Title: Rab11 family-interacting protein 4 (Rab11fip4) in Mus musculus [Q8BQP8]

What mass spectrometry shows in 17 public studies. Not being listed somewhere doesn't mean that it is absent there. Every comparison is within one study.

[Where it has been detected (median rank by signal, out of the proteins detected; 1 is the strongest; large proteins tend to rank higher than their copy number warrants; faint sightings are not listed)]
* blastocyst | rank 2500 of 4300 (2 studies, 2400 to 2600)
* astrocytes | rank 3400 of 6100 (1 study)
* mini-oocytes | rank 3500 of 6000 (1 study)
* kidney | rank 3200 of 5100 (3 studies, 3200 to 4800)
* cortical neurons | rank 5200 of 8600 (1 study)
* liver | rank 6100 of 11000 (1 study)
* brain | rank 6500 of 11000 (1 study)

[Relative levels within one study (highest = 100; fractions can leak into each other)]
* kidney 100, liver 56, brain 50

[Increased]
* FOXK1 overexpression vs empty vector, both activated with CD3/CD28 for 24 h [primary CD4+ T cells from mice transduced with a Foxk1 vector vs primary CD4+ T cells from mice transduced with an empty vector]: 1.7× (n=4)
* FOXK1 overexpression vs empty vector, both activated with CD3/CD28 for 48 h [primary CD4+ T cells from mice transduced with a Foxk1 vector vs primary CD4+ T cells from mice transduced with an empty vector]: 1.9× (n=4)
* CDAHFD vs regular chow [liver of mice]: 1.8× (n=6)
* postnatal day 15 vs day 10 [oocytes isolated from mouse ovaries]: 3.6× (n=6)

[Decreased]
* DSS colitis day 10 vs healthy [decellularized extracellular matrix of colon from mice]: quantified only in healthy (n=5)
* DSS colitis day 80 vs healthy [decellularized extracellular matrix of colon from mice]: 22× (n=5)
* wild-type C. rodentium-attached cells (6 dpi) vs uninfected [EpCAM+ colonic epithelial cells sorted from distal colon of C57BL/6 mice]: 1.4× (n=3)
* CRM12 C. rodentium-attached cells (6 dpi) vs uninfected [EpCAM+ colonic epithelial cells sorted from distal colon of C57BL/6 mice]: 1.5× (n=3)
* IL-4 vs untreated [cultured primary mouse mast cells]: 2.1× (n=4)
* IgE and IL-4 vs untreated [cultured primary mouse mast cells]: 2.6× (n=4)
* IgE and IL-33 vs untreated [cultured primary mouse mast cells]: 2.3× (n=4)
* IL-4 and IL-33 vs untreated [cultured primary mouse mast cells]: 4.8× (n=4)
* 24 h 2D culture of primary hepatocytes vs whole liver [primary hepatocytes isolated from liver of adult male C57BL/6NTac mice and 2D-cultured vs liver of adult male C57BL/6NTac mice]: quantified only in Liver (n=8)
* early diplotene vs late pachytene spermatocytes [sorted male germ cells from mouse testis]: 27× (n=3)

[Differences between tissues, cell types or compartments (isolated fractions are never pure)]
* kidney vs brain [Mus musculus]: 2× higher (n=2)
* kidney vs liver, ZT4 [Mus musculus nuclear extract]: quantified only in Kidney ZT4 (n=3)
* kidney vs liver, ZT7 [Mus musculus nuclear extract]: quantified only in Kidney ZT7 (n=3)
* kidney vs liver, ZT10 [Mus musculus nuclear extract]: quantified only in Kidney ZT10 (n=3)